Proteasome subunit pbs-5 (pbs-5), Caenorhabditis elegans

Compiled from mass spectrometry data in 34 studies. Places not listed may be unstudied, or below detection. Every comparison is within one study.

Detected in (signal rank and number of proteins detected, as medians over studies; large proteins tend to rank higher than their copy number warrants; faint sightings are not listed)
  embryo | #230 of 1900 (1 study)
  dauer larva | #390 of 3100 (1 study)
  whole animal | #490 of 4700 (4 studies, 420 to 630)
  whole body | #500 of 4900 (10 studies, middle half 420 to 550)
  gravid adult | #460 of 3400 (1 study)
  L4 larva | #610 of 3800 (2 studies, 570 to 650)
  larva | #580 of 3300 (1 study)
  whole organism | #680 of 4100 (6 studies, 440 to 1000)
  gonad | #540 of 2500 (1 study)
  young adult | #610 of 3000 (4 studies, 130 to 960)
  adult worm | #620 of 2100 (1 study)
  germline | #400 of 720 (1 study)
  intestine | #950 of 2100 (1 study)
  whole worm | #780 of 1400 (1 study)

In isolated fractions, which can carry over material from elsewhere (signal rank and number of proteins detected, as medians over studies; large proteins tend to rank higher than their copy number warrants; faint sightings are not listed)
  whole-animal lysate, insoluble fraction | #280 of 2700 (1 study)
  whole-animal lysate, soluble fraction | #560 of 4000 (1 study)
  whole animal, insoluble fraction | #580 of 3900 (1 study)
  L4 larva, mitochondria | #820 of 5900 (1 study)

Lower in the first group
  whole daf-2(e1370) mutant Caenorhabditis elegans larvae | L3 larvae (exiting dauer) vs dauer larvae | 1.8-fold (n=3)

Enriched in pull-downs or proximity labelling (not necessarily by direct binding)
  GFP-Trap pull-downs from mitochondrial fractions of Caenorhabditis elegans day 1 adults | mitoUFD pull-down vs mitoGFP control pull-down | quantified only in mitoUFD bait (n=4)

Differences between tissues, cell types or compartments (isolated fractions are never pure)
  Caenorhabditis elegans | gonad vs intestine, single-worm tissue | 2.4-fold higher (n=6)
  Caenorhabditis elegans | gonad vs intestine, tissue pooled from five worms | 1.9-fold higher (n=4)
  Caenorhabditis elegans | gonad vs intestine | 2.1-fold higher (n=3)